Title: TG 20:3_42:7

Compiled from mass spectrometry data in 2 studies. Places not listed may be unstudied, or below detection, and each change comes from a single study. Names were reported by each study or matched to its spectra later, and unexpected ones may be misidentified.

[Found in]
- liver (Mus musculus) — 1 study
- liver tumor (Mus musculus) — 1 study

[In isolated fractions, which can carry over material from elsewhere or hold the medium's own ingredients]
- SH-SY5Y cells, endolysosomes (Homo sapiens) — 1 study

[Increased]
- hepatocellular carcinoma tumor tissue of adult male C57BL/6N mice vs liver of adult male C57BL/6N mice | tumor vs adjacent liver, high fat diet with diethylnitrosamine | 3.2-fold (n=4)